# Nuclear pore-enriched fraction of human DLD-1 cells carrying auxin-degradable GANP (1 to 232 of 2789)

GANP (MCM3AP) is the scaffold subunit of TREX-2, a complex that docks at the nuclear basket and helps hand mRNAs to the export machinery. Here both alleles of the endogenous GANP gene in DLD-1 colorectal cancer cells carry an auxin-inducible degron, and these cells were not given auxin, so GANP should be intact. The fraction was made by detergent extraction of the cells followed by Empigen elution, which enriches nuclear pore complexes along with the nuclear lamina.

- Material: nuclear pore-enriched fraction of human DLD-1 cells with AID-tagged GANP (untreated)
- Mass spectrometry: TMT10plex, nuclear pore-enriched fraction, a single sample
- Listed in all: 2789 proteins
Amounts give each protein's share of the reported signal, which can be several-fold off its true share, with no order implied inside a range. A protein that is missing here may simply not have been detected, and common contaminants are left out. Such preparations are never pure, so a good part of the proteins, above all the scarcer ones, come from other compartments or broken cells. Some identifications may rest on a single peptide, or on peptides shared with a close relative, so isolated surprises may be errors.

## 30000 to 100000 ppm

| Gene name | Protein | Usual location |
| --- | --- | --- |
| LMNA | Prelamin-A/C | nucleus and nucleoplasm |
| PLEC | Plectin | cytoplasm and cytoskeleton |

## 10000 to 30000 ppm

| Gene | Protein | Usual location |
| --- | --- | --- |
| AHNAK | Neuroblast differentiation-associated protein AHNAK | nucleus |
| DSP | Desmoplakin | cell junction and desmosome |
| GAPDH | Glyceraldehyde-3-phosphate dehydrogenase | cytoplasm and cytosol |
| HNRNPA1 | Heterogeneous nuclear ribonucleoprotein A1 | nucleus and cytoplasm |
| HNRNPL | Heterogeneous nuclear ribonucleoprotein L | nucleus and nucleoplasm |
| LMNB1 | Lamin-B1 | nucleus |
| NONO | Non-POU domain-containing octamer-binding protein | nucleus and nucleolus |
| PARP1 | Poly [ADP-ribose] polymerase 1 | chromosome and nucleus |
| SFPQ | Splicing factor, proline- and glutamine-rich | nucleus and cytoplasm |

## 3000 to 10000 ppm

| Gene | Description | Usual location |
| --- | --- | --- |
| CHD4 | Chromodomain-helicase-DNA-binding protein 4 | nucleus and cytoplasm |
| CORO1C | Coronin-1C | cell membrane and cell projection |
| CTTN | Src substrate cortactin | cytoplasm and cytoskeleton |
| DDX17 | Probable ATP-dependent RNA helicase DDX17 | nucleus and nucleolus |
| DDX5 | Probable ATP-dependent RNA helicase DDX5 | nucleus and nucleolus |
| DNMT1 | DNA (cytosine-5)-methyltransferase 1 | nucleus |
| EEF1A1 | Elongation factor 1-alpha 1 | cytoplasm and nucleus |
| FLNA | Filamin-A | cytoplasm and cell cortex |
| FUS | RNA-binding protein FUS | nucleus |
| HNRNPA0 | Heterogeneous nuclear ribonucleoprotein A0 | nucleus |
| HNRNPA2B1 | Heterogeneous nuclear ribonucleoproteins A2/B1 | nucleus and nucleoplasm |
| HNRNPA3 | Heterogeneous nuclear ribonucleoprotein A3 | nucleus |
| HNRNPC | Heterogeneous nuclear ribonucleoproteins C1/C2 | nucleus |
| HNRNPR | Heterogeneous nuclear ribonucleoprotein R | nucleus and microsome |
| HNRNPU | Heterogeneous nuclear ribonucleoprotein U | nucleus and chromosome |
| ILF3 | Interleukin enhancer-binding factor 3 | nucleus and nucleolus |
| LIMA1 | LIM domain and actin-binding protein 1 | cytoplasm and cell junction |
| LMNB2 | Lamin-B2 | nucleus |
| MYH9 | Myosin-9 | cytoplasm and cytoskeleton |
| NOP56 | Nucleolar protein 56 | nucleus and nucleolus |
| NPM1 | Nucleophosmin | nucleus and nucleolus |
| PPL | Periplakin | cell junction and desmosome |
| PRPF8 | Pre-mRNA-processing-splicing factor 8 | nucleus |
| PTBP1 | Polypyrimidine tract-binding protein 1 | nucleus |
| RANBP2 | E3 SUMO-protein ligase RanBP2 | nucleus and nuclear pore complex |
| SEPTIN9 | Septin-9 | cytoplasm and cytoskeleton |
| SMCHD1 | Structural maintenance of chromosomes flexible hinge domain-containing protein 1 | chromosome |
| SNRNP200 | U5 small nuclear ribonucleoprotein 200 kDa helicase | nucleus |
| SPTAN1 | Spectrin alpha chain, non-erythrocytic 1 | cytoplasm and cytoskeleton |
| SPTBN1 | Spectrin beta chain, non-erythrocytic 1 | cytoplasm and cytoskeleton |
| SUPT16H | FACT complex subunit SPT16 | nucleus and chromosome |
| SYNCRIP | Heterogeneous nuclear ribonucleoprotein Q | cytoplasm and microsome |
| TOP2A | DNA topoisomerase 2-alpha | cytoplasm and nucleus |
| TPR | Nucleoprotein TPR | nucleus and nuclear pore complex |

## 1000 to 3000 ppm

| Gene | Protein name | Usual location |
| --- | --- | --- |
| ABCF1 | ATP-binding cassette sub-family F member 1 | cytoplasm and nucleus |
| ACIN1 | Apoptotic chromatin condensation inducer in the nucleus | nucleus and nucleoplasm |
| ACTL6A | Actin-like protein 6A | nucleus |
| ACTR2 | Actin-related protein 2 | cytoplasm and cytoskeleton |
| ACTR3 | Actin-related protein 3 | cytoplasm and cytoskeleton |
| ALDH18A1 | Delta-1-pyrroline-5-carboxylate synthase | mitochondrion |
| ALDOA | Fructose-bisphosphate aldolase A | cytoplasm and myofibril |
| ANXA2 | Annexin A2 | secreted and extracellular space |
| ARID1A | AT-rich interactive domain-containing protein 1A | nucleus |
| ARPC1A | Actin-related protein 2/3 complex subunit 1A | cytoplasm and cytoskeleton |
| ARPC1B | Actin-related protein 2/3 complex subunit 1B | cytoplasm and cytoskeleton |
| BAZ1A | Bromodomain adjacent to zinc finger domain protein 1A | nucleus |
| BCLAF1 | Bcl-2-associated transcription factor 1 | cytoplasm and nucleus |
| BUB3 | Mitotic checkpoint protein BUB3 | nucleus and chromosome |
| CAPZA1 | F-actin-capping protein subunit alpha-1 | cytoplasm and cytoskeleton |
| CAPZB | F-actin-capping protein subunit beta | cytoplasm and cytoskeleton |
| CD2AP | CD2-associated protein | cytoplasm and cytoskeleton |
| CDC5L | Cell division cycle 5-like protein | nucleus and cytoplasm |
| CENPF | Centromere protein F | cytoplasm and perinuclear region |
| CGN | Cingulin | cell junction and tight junction |
| CKAP4 | Cytoskeleton-associated protein 4 | endoplasmic reticulum and cell membrane |
| CNN3 | Calponin-3 |  |
| CORO1A | Coronin-1A | cytoplasm and cytoskeleton |
| CORO1B | Coronin-1B | cytoplasm and cytoskeleton |
| CPSF1 | Cleavage and polyadenylation specificity factor subunit 1 | nucleus and nucleoplasm |
| CRYBG1 | Beta/gamma crystallin domain-containing protein 1 |  |
| CRYZ | Quinone oxidoreductase | cytoplasm |
| DDB1 | DNA damage-binding protein 1 | cytoplasm and nucleus |
| DDX1 | ATP-dependent RNA helicase DDX1 | nucleus and cytoplasm |
| DDX21 | Nucleolar RNA helicase 2 | nucleus and nucleolus |
| DDX23 | Probable ATP-dependent RNA helicase DDX23 | nucleus and chromosome |
| DDX3X | ATP-dependent RNA helicase DDX3X | cell membrane and nucleus |
| DDX46 | Probable ATP-dependent RNA helicase DDX46 | nucleus and cajal body |
| DEK | Protein DEK | nucleus |
| DHX15 | ATP-dependent RNA helicase DHX15 | nucleus and nucleolus |
| DHX9 | ATP-dependent RNA helicase A | nucleus and nucleoplasm |
| DKC1 | H/ACA ribonucleoprotein complex subunit DKC1 | nucleus and nucleolus |
| DSG2 | Desmoglein-2 | cell membrane and cell junction |
| DYNC1H1 | Cytoplasmic dynein 1 heavy chain 1 | cytoplasm and cytoskeleton |
| EFTUD2 | 116 kDa U5 small nuclear ribonucleoprotein component | nucleus |
| EIF5B | Eukaryotic translation initiation factor 5B | cytoplasm |
| EPRS1 | Bifunctional glutamate/proline--tRNA ligase | cytoplasm and cytosol |
| EXOSC10 | Exosome complex component 10 | cytoplasm and nucleus |
| EZR | Ezrin | apical cell membrane and cell projection |
| FBL | rRNA 2'-O-methyltransferase fibrillarin | nucleus and nucleolus |
| FLNB | Filamin-B | cytoplasm and cell cortex |
| HCFC1 | Host cell factor 1 | cytoplasm and nucleus |
| HMGB1 | High mobility group protein B1 | nucleus and chromosome |
| HMGB2 | High mobility group protein B2 | nucleus and chromosome |
| HNRNPD | Heterogeneous nuclear ribonucleoprotein D0 | nucleus and cytoplasm |
| HSD17B4 | Peroxisomal multifunctional enzyme type 2 | peroxisome |
| HSPA5 | Endoplasmic reticulum chaperone BiP | endoplasmic reticulum and melanosome |
| HSPA8 | Heat shock cognate 71 kDa protein | cytoplasm and melanosome |
| IK | Protein Red | nucleus and nucleoplasm |
| ILF2 | Interleukin enhancer-binding factor 2 | nucleus and nucleolus |
| KHDRBS1 | KH domain-containing, RNA-binding, signal transduction-associated protein 1 | nucleus and cytoplasm |
| KTN1 | Kinectin | endoplasmic reticulum |
| LAD1 | Ladinin-1 | secreted and extracellular space |
| LIG3 | DNA ligase 3 | mitochondrion and nucleus |
| LMO7 | LIM domain only protein 7 |  |
| LUZP1 | Leucine zipper protein 1 | cytoplasm and cytoskeleton |
| MACF1 | Microtubule-actin cross-linking factor 1, isoforms 1/2/3/4/5 | cytoplasm and cytoskeleton |
| MAP4 | Microtubule-associated protein 4 | cytoplasm and cytoskeleton |
| MCM2 | DNA replication licensing factor MCM2 | nucleus and chromosome |
| MCM3 | DNA replication licensing factor MCM3 | nucleus and chromosome |
| MCM4 | DNA replication licensing factor MCM4 | nucleus and chromosome |
| MCM5 | DNA replication licensing factor MCM5 | nucleus and chromosome |
| MCM6 | DNA replication licensing factor MCM6 | nucleus and chromosome |
| MISP | Mitotic interactor and substrate of PLK1 | cell junction and focal adhesion |
| MKI67 | Proliferation marker protein Ki-67 | chromosome and nucleus |
| MPRIP | Myosin phosphatase Rho-interacting protein | cytoplasm and cytoskeleton |
| MTHFD1 | C-1-tetrahydrofolate synthase, cytoplasmic | cytoplasm |
| MTREX | Exosome RNA helicase MTR4 | nucleus and nucleoplasm |
| MYH10 | Myosin-10 | cell projection and lamellipodium |
| MYO1B | Unconventional myosin-Ib |  |
| MYO1C | Unconventional myosin-Ic | cytoplasm and nucleus |
| MYO1D | Unconventional myosin-Id | cytoplasm and perikaryon |
| NCL | Nucleolin | nucleus and nucleolus |
| NOLC1 | Nucleolar and coiled-body phosphoprotein 1 | nucleus and nucleolus |
| NOP58 | Nucleolar protein 58 | nucleus and nucleolus |
| NUP133 | Nuclear pore complex protein Nup133 | nucleus and nuclear pore complex |
| NUP153 | Nuclear pore complex protein Nup153 | nucleus and nuclear pore complex |
| NUP160 | Nuclear pore complex protein Nup160 | nucleus and nuclear pore complex |
| NUP188 | Nucleoporin NUP188 | nucleus and nuclear pore complex |
| NUP214 | Nuclear pore complex protein Nup214 | nucleus and nuclear pore complex |
| NUP93 | Nuclear pore complex protein Nup93 | nucleus and nuclear pore complex |
| NUP98 | Nuclear pore complex protein Nup98-Nup96 | nucleus and nuclear pore complex |
| PBRM1 | Protein polybromo-1 | nucleus |
| PCNA | Proliferating cell nuclear antigen | nucleus |
| PDS5B | Sister chromatid cohesion protein PDS5 homolog B | nucleus |
| PKP2 | Plakophilin-2 | nucleus and cell junction |
| PLRG1 | Pleiotropic regulator 1 | nucleus |
| PNN | Pinin | nucleus and cell junction |
| POLR1A | DNA-directed RNA polymerase I subunit RPA1 | nucleus and nucleolus |
| PPIB | Peptidyl-prolyl cis-trans isomerase B | virion and endoplasmic reticulum |
| PRKDC | DNA-dependent protein kinase catalytic subunit | nucleus and nucleolus |
| PRPF19 | Pre-mRNA-processing factor 19 | nucleus and nucleoplasm |
| PRPF4 | U4/U6 small nuclear ribonucleoprotein Prp4 | nucleus |
| PRPF40A | Pre-mRNA-processing factor 40 homolog A | nucleus |
| PRPF6 | Pre-mRNA-processing factor 6 | nucleus and nucleoplasm |
| PSIP1 | PC4 and SFRS1-interacting protein | nucleus |
| PSPC1 | Paraspeckle component 1 | nucleus and nucleolus |
| PWP2 | Periodic tryptophan protein 2 homolog | nucleus and nucleolus |
| RAD50 | DNA repair protein RAD50 | nucleus and chromosome |
| RAE1 | mRNA export factor RAE1 | cytoplasm and nucleus |
| RALY | RNA-binding protein Raly | nucleus |
| RBM14 | RNA-binding protein 14 | nucleus and nucleolus |
| RBM25 | RNA-binding protein 25 | nucleus and cytoplasm |
| RBMX | RNA-binding motif protein, X chromosome | nucleus |
| RCC2 | Protein RCC2 | nucleus and nucleolus |
| RECQL | ATP-dependent DNA helicase Q1 | nucleus |
| RRBP1 | Ribosome-binding protein 1 | endoplasmic reticulum |
| RUVBL1 | RuvB-like 1 | nucleus and nucleoplasm |
| SAFB | Scaffold attachment factor B1 | nucleus |
| SAFB2 | Scaffold attachment factor B2 | cytoplasm and nucleus |
| SART1 | U4/U6.U5 tri-snRNP-associated protein 1 | nucleus |
| SEPTIN11 | Septin-11 | cytoplasm and cytoskeleton |
| SEPTIN2 | Septin-2 | cytoplasm and cytoskeleton |
| SEPTIN7 | Septin-7 | cytoplasm and chromosome |
| SF3B1 | Splicing factor 3B subunit 1 | nucleus |
| SF3B2 | Splicing factor 3B subunit 2 | nucleus |
| SF3B3 | Splicing factor 3B subunit 3 | nucleus |
| SMARCA5 | SWI/SNF-related matrix-associated actin-dependent regulator of chromatin subfamily A member 5 | nucleus and chromosome |
| SMARCC1 | SWI/SNF complex subunit SMARCC1 | nucleus and cytoplasm |
| SMC1A | Structural maintenance of chromosomes protein 1A | nucleus and chromosome |
| SMC3 | Structural maintenance of chromosomes protein 3 | nucleus and chromosome |
| SMU1 | WD40 repeat-containing protein SMU1 | cytoplasm and nucleus |
| SNRNP40 | U5 small nuclear ribonucleoprotein 40 kDa protein | nucleus |
| SNW1 | SNW domain-containing protein 1 | nucleus |
| SRRM1 | Serine/arginine repetitive matrix protein 1 | nucleus |
| SRRM2 | Serine/arginine repetitive matrix protein 2 | nucleus |
| SRSF3 | Serine/arginine-rich splicing factor 3 | nucleus and cytoplasm |
| SSRP1 | FACT complex subunit SSRP1 | nucleus and nucleolus |
| SUB1 | Activated RNA polymerase II transcriptional coactivator p15 | nucleus |
| SUPT6H | Transcription elongation factor SPT6 | nucleus |
| SVIL | Supervillin | cell membrane and cytoplasm |
| TBL3 | Transducin beta-like protein 3 | nucleus and nucleolus |
| TCOF1 | Treacle protein | nucleus and nucleolus |
| THOC1 | THO complex subunit 1 | nucleus and nucleoplasm |
| THOC2 | THO complex subunit 2 | nucleus and cytoplasm |
| THRAP3 | Thyroid hormone receptor-associated protein 3 | nucleus and nucleoplasm |
| TJP1 | Tight junction protein 1 | cell membrane and cell junction |
| TJP2 | Tight junction protein 2 | cell junction and adherens junction |
| TOP1 | DNA topoisomerase 1 | nucleus and nucleolus |
| TOP2B | DNA topoisomerase 2-beta | nucleus and nucleolus |
| TUBB | Tubulin beta chain | cytoplasm and cytoskeleton |
| UACA | Uveal autoantigen with coiled-coil domains and ankyrin repeats | nucleus and cytoplasm |
| UBTF | Nucleolar transcription factor 1 | nucleus and nucleolus |
| UHRF1 | E3 ubiquitin-protein ligase UHRF1 | nucleus |
| USP39 | Ubiquitin carboxyl-terminal hydrolase 39 | nucleus |
| WDR3 | WD repeat-containing protein 3 | nucleus and nucleolus |
| WDR36 | WD repeat-containing protein 36 |  |
| WDR43 | WD repeat-containing protein 43 | nucleus and nucleolus |
| WDR82 | WD repeat-containing protein 82 | nucleus and chromosome |
| ZFR | Zinc finger RNA-binding protein | nucleus and cytoplasm |
| ZNF638 | Zinc finger protein 638 | nucleus |

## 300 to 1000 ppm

| Gene name | Description | Usual location |
| --- | --- | --- |
| ABLIM1 | Actin-binding LIM protein 1 | cytoplasm and cytoskeleton |
| ACTB | Actin, cytoplasmic 1 | cytoplasm and cytoskeleton |
| ADAR | Double-stranded RNA-specific adenosine deaminase | cytoplasm and nucleus |
| ADNP | Activity-dependent neuroprotector homeobox protein | nucleus and chromosome |
| CBX5 | Chromobox protein homolog 5 | nucleus and chromosome |
| DBNL | Drebrin-like protein | cytoplasm and cytoskeleton |
| EIF2A | Eukaryotic translation initiation factor 2A |  |
| EWSR1 | RNA-binding protein EWS | nucleus and cytoplasm |
| FAT1 | Protocadherin Fat 1 | cell membrane and nucleus |
| GRHL2 | Grainyhead-like protein 2 homolog | nucleus and membrane |
| HNRNPK | Heterogeneous nuclear ribonucleoprotein K | cytoplasm and nucleus |
| HNRNPLL | Heterogeneous nuclear ribonucleoprotein L-like |  |
| JUP | Junction plakoglobin | cell junction and adherens junction |
| MCM7 | DNA replication licensing factor MCM7 | nucleus and chromosome |
| MRE11 | Double-strand break repair protein MRE11 | nucleus and chromosome |
| MTA2 | Metastasis-associated protein MTA2 | nucleus |
| NOL11 | Nucleolar protein 11 | nucleus and nucleolus |
| NUP205 | Nuclear pore complex protein Nup205 | nucleus and nuclear pore complex |
| RIF1 | Telomere-associated protein RIF1 | nucleus and chromosome |
| SAP18 | Histone deacetylase complex subunit SAP18 | nucleus and cytoplasm |
| SIPA1L1 | Signal-induced proliferation-associated 1-like protein 1 | cytoplasm and cytoskeleton |
| SMARCC2 | SWI/SNF complex subunit SMARCC2 | nucleus |
| SMC5 | Structural maintenance of chromosomes protein 5 | nucleus and chromosome |
| SMC6 | Structural maintenance of chromosomes protein 6 | nucleus and chromosome |
| SUPT5H | Transcription elongation factor SPT5 | nucleus |
| TAF15 | TATA-binding protein-associated factor 2N | nucleus and cytoplasm |
| UTP4 | U3 small nucleolar RNA-associated protein 4 homolog | nucleus and nucleolus |
| VRK1 | Serine/threonine-protein kinase VRK1 | nucleus and cytoplasm |
| WDR33 | pre-mRNA 3' end processing protein WDR33 | nucleus |
| WDR75 | WD repeat-containing protein 75 | nucleus and nucleolus |
| YLPM1 | YLP motif-containing protein 1 | nucleus |

Lamin A/C, plectin and AHNAK lead the list, followed by GAPDH, desmoplakin and RNA-binding proteins such as NONO, SFPQ and several hnRNPs. This reflects a crude fraction that also carries lamina, cytoskeleton and nuclear matrix. TPR and RANBP2 are the most prominent nucleoporins, and NUP205 is also detected. Keratins were excluded during the authors' processing.